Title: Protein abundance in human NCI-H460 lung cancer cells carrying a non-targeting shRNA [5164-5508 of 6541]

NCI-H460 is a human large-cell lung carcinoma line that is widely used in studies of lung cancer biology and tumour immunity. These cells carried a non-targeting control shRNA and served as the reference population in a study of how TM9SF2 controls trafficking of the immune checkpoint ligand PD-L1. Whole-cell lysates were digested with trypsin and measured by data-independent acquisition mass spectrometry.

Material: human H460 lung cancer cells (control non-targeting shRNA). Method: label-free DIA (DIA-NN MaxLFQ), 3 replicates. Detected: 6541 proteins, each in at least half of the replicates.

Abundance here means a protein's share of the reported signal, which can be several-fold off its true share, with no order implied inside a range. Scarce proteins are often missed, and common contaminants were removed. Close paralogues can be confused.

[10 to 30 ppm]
ABCB8
ABHD4
ABL2
ABR
ACTR5
ACTR8
ADAM17
AFG1L
AGO3
ANKH
ANKRD11
ANKRD49
ANKS1A
AP5B1
AP5M1
APPL2
ARID4B
ARRDC1
ARSA
ARSB
ARV1
ASXL1
ASXL2
ATF7
ATG4A
ATP11B
ATP1B1
ATP23
ATRX
B3GNTL1
BAD
BAP1
BBX
BCAS3
BEND3
BORCS6
BORCS8
BRD1
BRF1
BSCL2
BTN2A1
BUB1
C1orf198
C2orf69
CAPN15
CBX2
CDC37L1
CDC42EP4
CDCP1
CENPE
CENPO
CEP135
CEP55
CFAP410
CFH
CHCHD6
CHM
CHTF8
CISH
CLK1
CNST
COL15A1
CRBN
CRCP
CRELD2
DAGLB
DCAF16
DDIT4
DENND10P1/DENND10
DESI1
DFFB
DNAJB12
DNMT3A
DOT1L
DRAM2
DST
DTX3L
DUS2
DYM
EEF1AKMT4
ELF2
ELOVL1
EMILIN1
ENDOD1
ENOX2
EPC2
ESCO2
ESPN
ETV6
EXD2
FAM118B
FAM234A
FAM3C
FANCA
FAR1
FBXL18
FBXO11
FCHO2
FCHSD1
FEM1B
FIGNL1
FIZ1
FNBP1L
FYCO1
GALNS
GET1
GFI1B
GIT2
GLUD2
GPATCH11
GPBP1
GPCPD1
GPN1
GTPBP6
GULP1
H1-6
HAUS3
HEATR5B
HECA
HECTD1
HELZ2
HEMK2
HEXIM1
HSCB
ICA1
ICAM4
IFRD2
INAVA
INF2
INPP4A
INTS14
IP6K1
IRF2
ISY1
ITGAV
ITM2A
JAK1
JMJD1C
KANSL1
KCTD5
KIAA0513
KIF18B
KIF20A
KIF5A
KLHL26
KLHL36
KMT2B
KMT5A
LIN54
LONP2
LRCH4
LRRC41
LSM10
LSM11
LTBP4
MAF1
MAGEA1
MAN2C1
MAP3K2
MAP3K7
MAPK12
MARS2
MAZ
MBTD1
MBTPS2
MCEE
MDP1
MED6
MED8
MEIS1/MEIS2
METTL8
MEX3B
MFN1
MGA
MICAL1
MICALL1
MICU2
MID1IP1
MIDEAS
MIER2
MIS18A
MKNK1
MND1
MPHOSPH6
MTMR2
MTRR
MTSS2
MUL1
NCK2
NCOR2
NDE1
NDUFAF8
NEPRO
NFKB2
NFX1
NGRN
NHERF2
NPAT
NPC1
NPL
NSD3
NUFIP1
OMA1
PABIR1
PAGE1
PARL
PAXIP1
PCED1B
PCMTD1
PDZD11
PFKFB3
PGAP6
PGGHG
PHACTR4
PI4K2B
PIGH
PIK3CG
PIP4P2
PIP5K1C
PJA2
PLEKHG4
PNMT
POGK
POLE2
POMGNT1
PPCDC
PPP1R3D
PPP2R2D
PPP6R2
PRDM10
PRPF18
PRPSAP1
PRR12
PTAR1
PUS10
PVR
QRSL1
QSER1
RALGPS2
RAPGEF2
RASSF1
RBCK1
RBSN
REEP3
RELCH
RLF
RNF121
RNF169
RNF187
RNF31
RPP25
RPS6KC1
RTL8C/RTL8A
SCAP
SECISBP2
SESTD1
SETD2
SHOC2
SINHCAF
SKA3
SLC35E1
SLC39A10
SLC44A2
SLC9A6
SLMAP
SMARCD3
SNX30
SOS1
SPATS2
SPINDOC
SPPL2A
SPPL2B
SQOR
SREBF2
SREK1
STX2
SUPT20H
SYNJ1
SYNJ2
TADA1
TAF3
TANK
TAOK2
TAP2
TBC1D10A
TBC1D14
TBC1D7
TCF20
TDP1
TEC
TFAP4
TGOLN2
THAP11
THRA
TJAP1
TM2D3
TM7SF2
TM9SF1
TMEM120A
TMEM161B
TMEM186
TMEM201
TMEM50A
TMEM59
TMEM87B
TMLHE
TNFRSF10B
TNIK
TNIP1
TOM1L2
TRIB3
TRIM38
TRIM41
TRIM44
TTPAL
TUBGCP5
TYW1
UCK1
Uncharacterized
USP1
USP20
VMA22
VPS8
WDR13
WDR20
WDR37
WDR83
WIPF2
WT1
YAF2
YIPF3
YY1AP1
ZBTB21
ZDHHC17
ZFAND1
ZFTRAF1
ZMYM1
ZNF121
ZNF131
ZNF445
ZNF460
ZNF593
ZNF629
ZNF668
ZNF830